## Sus scrofa GADD45GIP1, GADD45G interacting protein 1

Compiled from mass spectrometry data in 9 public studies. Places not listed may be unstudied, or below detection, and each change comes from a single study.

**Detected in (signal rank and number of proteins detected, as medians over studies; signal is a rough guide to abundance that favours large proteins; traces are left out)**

anterior pituitary cells  #1700 of 6400 (1 study)
proximal colon  #1700 of 3500 (1 study)
granulosa cells  #2000 of 4300 (1 study)
skeletal muscle  #1800 of 3000 (1 study)
duodenum  #2200 of 3500 (1 study)
cecum  #2400 of 3500 (1 study)
longissimus dorsi muscle  #3000 of 5100 (1 study)
pancreatic ductal organoids  #3900 of 8300 (1 study)
liver  #3300 of 5600 (1 study)
pancreas  #4000 of 6500 (2 studies, 3300 to 4600)